## Os06g0130800, Os06g0130800 protein, Oryza sativa [Q9SNN5]

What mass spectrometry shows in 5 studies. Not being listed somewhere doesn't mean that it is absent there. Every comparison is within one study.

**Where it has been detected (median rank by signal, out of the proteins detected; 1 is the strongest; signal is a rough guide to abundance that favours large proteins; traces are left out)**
shoot [rank 1500 of 4300 (1 study)]
shoot (Oryza sativa with Rhizoctonia solani) [rank 1500 of 4300 (1 study)]
seedling [rank 1600 of 4200 (1 study)]
seed [rank 3200 of 6000 (1 study)]
leaf [rank 4400 of 7500 (3 studies, 1400 to 5300)]

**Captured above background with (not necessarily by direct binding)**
pull-downs from native extracts of 2-week-old rice seedlings; pull-down from GPX1-overexpressing line vs wild type: 3.9x (n=3)